== Homo sapiens RAB10 Ras-related protein Rab-10 (entries 1 to 253 of 1265) ==

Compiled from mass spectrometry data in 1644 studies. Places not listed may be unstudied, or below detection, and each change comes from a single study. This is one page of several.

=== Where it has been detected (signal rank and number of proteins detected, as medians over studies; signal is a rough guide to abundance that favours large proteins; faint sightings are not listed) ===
• skin organoid epidermis; rank 46 of 7100 (1 study)
• H1944 cells; rank 70 of 2700 (1 study)
• patient-derived tumoroids; rank 120 of 6600 (1 study)
• bile duct; rank 110 of 4600 (1 study)
• NUGC-4 cells; rank 81 of 2300 (1 study)
• anterior lens capsule; rank 120 of 5500 (1 study)
• pancreatic β-like cell spheroids; rank 95 of 2400 (1 study)
• hepatocyte-like cells; rank 110 of 3300 (1 study)
• esophageal epithelium; rank 98 of 2500 (1 study)
• infected red blood cells (Plasmodium falciparum with Homo sapiens); rank 87 of 1900 (1 study)
• brain organoids (Homo sapiens with Oropouche virus); rank 160 of 5200 (1 study)
• tumor pericytes; rank 170 of 5600 (1 study)
• proximal tubular epithelial cells; rank 180 of 6400 (1 study)
• cytotrophoblast progenitor cells; rank 130 of 2900 (1 study)
• head and neck squamous cell carcinoma tumor; rank 230 of 9200 (1 study)
• blood platelets; rank 120 of 2600 (4 studies, 45 to 600)
• parietal cortex; rank 150 of 3700 (1 study)
• temporal lobe; rank 160 of 3800 (1 study)
• bone marrow stromal stem cells; rank 160 of 3700 (1 study)
• occipital cortex; rank 180 of 3800 (1 study)
• A549-ACE2 cells (Homo sapiens with Severe acute respiratory syndrome-related coronavirus); rank 220 of 5700 (1 study)
• iPSC-derived astrocytes (Homo sapiens with JC polyomavirus); rank 250 of 7600 (1 study)
• induced hepatocytes; rank 230 of 5900 (1 study)
• perirhinal cortex; rank 220 of 4900 (1 study)
• imBMEP-A cells; rank 190 of 3500 (1 study)
• BLM cells; rank 280 of 7700 (1 study)
• iPSC-derived midbrain progenitor cells; rank 260 of 6700 (1 study)
• HMy2.C1R cells; rank 290 of 7700 (1 study)
• platelets; rank 190 of 3100 (7 studies, 100 to 280)
• stratum corneum; rank 220 of 3500 (1 study)
• SK-BR-3 cells; rank 270 of 5600 (3 studies, 180 to 920)
• high-grade glioma; rank 220 of 3500 (2 studies, 120 to 320)
• valve interstitial cells; rank 330 of 7600 (1 study)
• adrenal gland; rank 310 of 6300 (3 studies, 200 to 670)
• CA1 region of hippocampus; rank 280 of 5300 (1 study)
• SCC-25 cells; rank 220 of 3300 (1 study)
• trigeminal ganglion; rank 190 of 2300 (1 study)
• A549 cells (Homo sapiens with Influenza A virus); rank 330 of 7100 (4 studies, 200 to 480)
• iPSC-derived cardioids; rank 270 of 4600 (1 study)
• gastric cancer cell lines; rank 340 of 7500 (1 study)
• HFE145 cells; rank 200 of 2400 (1 study)
• CD4+ CAR-T cells; rank 290 of 5100 (1 study)
• brain; rank 280 of 4500 (4 studies, 75 to 1500)
• organotypic epidermis; rank 340 of 6700 (1 study)
• T-ALL cells; rank 370 of 7500 (1 study)
• BT-20 cells; rank 330 of 6000 (2 studies, 320 to 340)
• SW1463 cells; rank 390 of 8600 (1 study)
• hematopoietic stem cells; rank 250 of 3500 (1 study)
• A375R cells; rank 320 of 5600 (1 study)
• AMO-1 cells; rank 310 of 5300 (1 study)
• entorhinal cortex; rank 300 of 4800 (1 study)
• A549 cells (Homo sapiens with Simian adenovirus Y25 with Severe acute respiratory syndrome coronavirus 2); rank 340 of 6400 (1 study)
• HCT-15 cells; rank 330 of 5900 (2 studies, 55 to 610)
• Calu-3 cells; rank 380 of 7400 (2 studies, 210 to 560)
• medulla oblongata; rank 240 of 2900 (1 study)
• OECM-1 cells; rank 360 of 6700 (1 study)
• U-87 MG cells; rank 320 of 5200 (4 studies, 110 to 1300)
• SK-MEL-147 cells; rank 400 of 8000 (1 study)
• Huh1 cells; rank 350 of 5900 (2 studies, 340 to 360)
• HSC-6 cells; rank 260 of 3200 (1 study)
• Burkitt lymphoma tumor; rank 320 of 4900 (1 study)
• dentate gyrus; rank 330 of 4900 (1 study)
• LN-18 cells; rank 220 of 2300 (1 study)
• microglia; rank 400 of 7200 (1 study)
• OE19 cells; rank 270 of 3200 (1 study)
• H1975 cells; rank 260 of 3000 (1 study)
• colon cancer cells; rank 380 of 6100 (1 study)
• craniopharyngioma; rank 290 of 3600 (1 study)
• RH36 cells; rank 320 of 4300 (1 study)
• A549-ACE2 cells; rank 370 of 5700 (3 studies, 200 to 1300)
• iPSC-derived astrocytes; rank 400 of 6800 (4 studies, 280 to 980)
• monocyte-derived macrophages; rank 290 of 3400 (11 studies, middle half 210 to 460)
• epidermal keratinocytes; rank 270 of 2900 (3 studies, 110 to 470)
• VL-17A cells; rank 380 of 6100 (1 study)
• A549 cells (Homo sapiens with Influenza B virus); rank 360 of 5300 (1 study)
• amygdala; rank 210 of 1700 (1 study)
• nasal epithelium ALI culture (Homo sapiens with Severe acute respiratory syndrome coronavirus 2); rank 330 of 4300 (1 study)
• iPSC-derived endothelial cells; rank 410 of 6700 (1 study)
• A549 cells; rank 400 of 6200 (32 studies, middle half 270 to 560)
• breast milk; rank 110 of 460 (1 study)
• Calu-3 cells (Homo sapiens with Severe acute respiratory syndrome coronavirus 2); rank 450 of 7400 (4 studies, 310 to 1100)
• NCI-H23 cells; rank 380 of 5400 (2 studies, 120 to 650)
• hepatic progenitor cells; rank 300 of 3400 (1 study)
• amnion; rank 240 of 2100 (1 study)
• limbal epithelial stem cells; rank 340 of 4100 (1 study)
• MKN45 cells; rank 260 of 2400 (1 study)
• testicular peritubular cells; rank 270 of 2600 (2 studies, 150 to 400)
• nasal epithelium ALI culture; rank 350 of 4300 (1 study)
• mammary xenograft tumor (Homo sapiens with Mus musculus); rank 490 of 8100 (1 study)
• SU.86.86 cells; rank 480 of 7900 (1 study)
• RD cells; rank 480 of 7700 (2 studies, 360 to 600)
• iPSC-derived neurons; rank 450 of 6800 (6 studies, 78 to 4700)
• A549-ACE2 cells (Homo sapiens with Severe acute respiratory syndrome coronavirus 2); rank 410 of 5700 (3 studies, 240 to 1200)
• ARPE-19 cells; rank 440 of 6600 (2 studies, 96 to 790)
• HEK293T cells (Homo sapiens with Severe acute respiratory syndrome coronavirus 2); rank 400 of 5200 (1 study)
• N/TERT-1 keratinocytes; rank 460 of 6900 (1 study)
• cerebellum; rank 340 of 3700 (5 studies, 180 to 1900)
• ovary; rank 330 of 3600 (2 studies, 200 to 460)
• PSN1 cells; rank 520 of 8900 (1 study)
• middle temporal gyrus; rank 320 of 3200 (1 study)
• T2 cells; rank 390 of 4700 (1 study)
• TT cells; rank 510 of 8100 (1 study)
• HSMM-C3 cells; rank 360 of 4100 (1 study)
• seminal vesicle; rank 240 of 1800 (1 study)
• sensorimotor cortex; rank 330 of 3200 (1 study)
• blood neutrophils; rank 340 of 3500 (10 studies, middle half 280 to 390)
• peripheral blood mononuclear cells; rank 450 of 5900 (5 studies, 300 to 2900)
• colorectal adenoma; rank 430 of 5200 (2 studies, 210 to 640)
• pelvis bone marrow; rank 440 of 5500 (1 study)
• vertebra bone marrow; rank 440 of 5400 (1 study)
• epithelial cells; rank 320 of 2900 (1 study)
• colon goblet cells; rank 500 of 6800 (1 study)
• differentiated neural progenitor cells; rank 470 of 5900 (1 study)
• LGG275 astrocytoma cells; rank 450 of 5300 (1 study)
• carotid atherosclerotic plaque; rank 340 of 3000 (2 studies, 250 to 430)
• SK-HEP-1 cells; rank 370 of 3600 (1 study)
• AGS cells; rank 450 of 5300 (3 studies, 280 to 520)
• bone marrow mesenchymal stromal cells; rank 430 of 4800 (2 studies, 420 to 450)
• 451Lu cells; rank 390 of 4000 (1 study)
• kidney tubular epithelial cells; rank 600 of 9200 (1 study)
• CuFi-5 cells; rank 380 of 3700 (1 study)
• bone marrow; rank 390 of 3800 (2 studies, 98 to 680)
• cardiac endothelial cells; rank 580 of 8400 (1 study)
• intestinal organoid monolayers (Homo sapiens with microbial community); rank 500 of 6300 (1 study)
• HEL cells; rank 470 of 5500 (1 study)
• aortic smooth muscle cells; rank 460 of 5300 (1 study)
• HEL92.1.7 cells; rank 490 of 5800 (1 study)
• KM12 cells; rank 480 of 5500 (2 studies, 260 to 690)
• intermediate monocytes; rank 410 of 4100 (1 study)
• LNCaP AI cells; rank 530 of 6700 (1 study)
• tumor-associated macrophages; rank 440 of 4700 (2 studies, 190 to 690)
• KGN cells; rank 410 of 4100 (3 studies, 270 to 470)
• RMG-1 cells; rank 330 of 2500 (1 study)
• leukemic stem/progenitor cells; rank 580 of 7800 (1 study)
• EBC-1 cells; rank 460 of 5000 (2 studies, 410 to 510)
• SaOS-2 cells; rank 480 of 5400 (2 studies, 380 to 570)
• blood outgrowth endothelial cells; rank 600 of 8300 (1 study)
• HT-1080 cells; rank 460 of 5000 (5 studies, 190 to 1000)
• SNU-387 cells; rank 520 of 6300 (2 studies, 470 to 580)
• VCaP cells; rank 520 of 6300 (2 studies, 380 to 670)
• hippocampus; rank 430 of 4100 (4 studies, 250 to 920)
• PLB-985 cells; rank 520 of 5900 (1 study)
• bone marrow reticulocytes; rank 280 of 1700 (1 study)
• trophectoderm-like cells; rank 630 of 8600 (1 study)
• induced neurons; rank 520 of 5900 (5 studies, 330 to 800)
• olfactory bulb; rank 370 of 3000 (2 studies, 350 to 400)
• KM12C cells; rank 560 of 6800 (1 study)
• substantia nigra; rank 390 of 3200 (4 studies, 180 to 1800)
• prostate cancer cells; rank 570 of 7100 (3 studies, 270 to 620)
• epidermis of skin equivalent; rank 410 of 3700 (1 study)
• liver endothelial cells; rank 630 of 8400 (1 study)
• MDA-MB-415 cells; rank 440 of 4000 (1 study)
• A549 cells (Homo sapiens with Human adenovirus C serotype 5); rank 520 of 5600 (1 study)
• NCI-H2030 cells; rank 520 of 5600 (2 studies, 350 to 680)
• blood; rank 400 of 3400 (1 study)
• cerebral cortex; rank 470 of 4600 (6 studies, 250 to 800)
• EGI-1 cells; rank 530 of 5800 (1 study)
• white matter; rank 310 of 2000 (6 studies, 220 to 490)
• iPSC-derived midbrain dopaminergic neurons; rank 570 of 6800 (2 studies, 430 to 710)
• iPSC-derived cardiomyocyte differentiation culture; rank 460 of 4400 (1 study)
• PC-3 cells; rank 530 of 5800 (10 studies, middle half 340 to 640)
• U1 cells (Homo sapiens with Human immunodeficiency virus 1); rank 560 of 6400 (1 study)
• Ewing sarcoma cells; rank 600 of 7300 (1 study)
• HMC3 cells; rank 640 of 8100 (2 studies, 630 to 640)
• U937 cells; rank 520 of 5400 (6 studies, 310 to 1800)
• Purkinje cells; rank 410 of 3400 (1 study)
• MEL202 R625G-DEG cells; rank 640 of 7900 (1 study)
• oral squamous cell carcinoma; rank 480 of 4600 (1 study)
• NBL-S cells; rank 450 of 3900 (1 study)
• hepatic stellate cells; rank 580 of 6400 (1 study)
• colorectal cancer organoids; rank 490 of 4600 (4 studies, 170 to 1100)
• Merkel cell carcinoma xenograft tumor (Homo sapiens with Mus musculus); rank 750 of 11000 (1 study)
• HPAF-II cells; rank 450 of 3800 (2 studies, 390 to 510)
• kidney endothelial cells; rank 670 of 8500 (1 study)
• monocytes (Homo sapiens with Zika virus); rank 390 of 2800 (1 study)
• NCI-H1975 cells; rank 550 of 5500 (2 studies, 430 to 660)
• RERF-LC-KJ cells; rank 420 of 3300 (1 study)
• iPSC-derived neural cells; rank 680 of 8300 (1 study)
• HCC1937 cells; rank 480 of 4100 (1 study)
• placenta barrier model; rank 630 of 7000 (1 study)
• NALM-6 cells; rank 680 of 8100 (1 study)
• RCC4 cells; rank 600 of 6300 (1 study)
• cultured cancer cells; rank 690 of 8300 (1 study)
• 1411H cells; rank 350 of 2100 (1 study)
• RC-K8 cells; rank 670 of 7800 (1 study)
• EOL-1 cells; rank 580 of 5900 (1 study)
• ME-1 cells; rank 580 of 5800 (1 study)
• UM-UC-3 cells; rank 490 of 4100 (2 studies, 240 to 740)
• GP2d cells; rank 600 of 6200 (1 study)
• colon; rank 500 of 4300 (9 studies, middle half 460 to 860)
• BJ fibroblasts; rank 380 of 2500 (1 study)
• AML cells; rank 600 of 6000 (3 studies, 450 to 1300)
• neural progenitor cells; rank 660 of 7300 (3 studies, 440 to 1700)
• HGEK-16 gingival keratinocytes (Homo sapiens with Aggregatibacter actinomycetemcomitans); rank 440 of 3300 (1 study)
• Ishikawa cells; rank 560 of 5400 (2 studies, 400 to 720)
• carotid artery; rank 270 of 1300 (2 studies, 210 to 340)
• brain endothelial cells; rank 710 of 8500 (1 study)
• pluripotent stem cell-derived neurons; rank 490 of 4100 (1 study)
• lung endothelial cells; rank 720 of 8500 (1 study)
• SW480 cells; rank 620 of 6400 (8 studies, middle half 430 to 920)
• SEM cells; rank 700 of 8100 (1 study)
• muscle-tendon tissue; rank 430 of 3000 (1 study)
• WaGa cells (Homo sapiens with Merkel cell polyomavirus); rank 500 of 4200 (1 study)
• HGEK-16 gingival keratinocytes (Homo sapiens with Aggregatibacter aphrophilus with Aggregatibacter actinomycetemcomitans); rank 450 of 3300 (1 study)
• MV4-11 cells; rank 620 of 6300 (6 studies, 53 to 1300)
• PEO1 cells; rank 620 of 6300 (1 study)
• mobilized peripheral blood CD34+ cells; rank 710 of 8300 (1 study)
• enteroids; rank 620 of 6300 (1 study)
• pheochromocytoma cells; rank 470 of 3600 (1 study)
• SET-2 cells; rank 600 of 5900 (1 study)
• anus; rank 400 of 2600 (1 study)
• ML-2 cells; rank 600 of 5800 (1 study)
• IMR-90 cells; rank 680 of 7500 (1 study)
• 3D bone model; rank 460 of 3300 (1 study)
• vertebra; rank 600 of 5700 (1 study)
• HPNE cells; rank 410 of 2600 (2 studies, 190 to 620)
• RS4;11 cells; rank 610 of 5800 (1 study)
• HMEC-1 cells; rank 460 of 3300 (1 study)
• iPSC-derived neuronal cells; rank 700 of 7600 (1 study)
• OV231 cells; rank 680 of 7200 (1 study)
• pelvis; rank 590 of 5400 (1 study)
• HGEK-16 gingival keratinocytes; rank 450 of 3100 (1 study)
• liver metastasis; rank 670 of 7000 (1 study)
• gingival epithelial cells; rank 270 of 1100 (1 study)
• skin tumor; rank 480 of 3500 (2 studies, 52 to 900)
• low-grade serous ovarian cancer cells; rank 470 of 3400 (1 study)
• reticulocytes; rank 280 of 1200 (1 study)
• coronary artery smooth muscle cells; rank 480 of 3600 (2 studies, 450 to 520)
• transplanted colon organoids; rank 550 of 4700 (1 study)
• macrophages; rank 490 of 3600 (2 studies, 180 to 800)
• epidermis; rank 350 of 1900 (3 studies, 120 to 390)
• KG-1 cells; rank 630 of 6000 (1 study)
• temporal cortex; rank 570 of 4800 (2 studies, 340 to 790)
• HGEK-16 gingival keratinocytes (Homo sapiens with Aggregatibacter aphrophilus); rank 480 of 3300 (1 study)
• AML blasts; rank 630 of 5800 (2 studies, 620 to 640)
• COR-L24 cells; rank 770 of 8500 (1 study)
• U251 cells; rank 620 of 5400 (3 studies, 490 to 710)
• ovarian tumor; rank 720 of 7300 (3 studies, 680 to 810)
• dermal fibroblasts; rank 610 of 5300 (10 studies, middle half 520 to 700)
• bronchial epithelial cells (Homo sapiens with Severe acute respiratory syndrome-related coronavirus); rank 620 of 5400 (1 study)
• K562 cells; rank 640 of 5900 (24 studies, middle half 400 to 880)
• Mono-Mac-6 cells; rank 650 of 6000 (1 study)
• PNT1A cells; rank 610 of 5300 (1 study)
• Panc-1 cells; rank 620 of 5300 (9 studies, middle half 340 to 880)
• pancreatic neuroendocrine neoplasm; rank 710 of 7000 (1 study)
• MAST109 cells; rank 790 of 8700 (1 study)
• cortical organoids; rank 590 of 4800 (5 studies, 500 to 1400)
• uterine fluid; rank 420 of 2400 (1 study)
• differentiated SH-SY5Y cells; rank 310 of 1300 (1 study)
• neural stem cells; rank 780 of 8400 (2 studies, 430 to 1100)
• aortic endothelial cells; rank 670 of 6100 (2 studies, 620 to 730)
• pancreatic stellate cells; rank 560 of 4200 (1 study)
• retina; rank 550 of 4100 (2 studies, 290 to 810)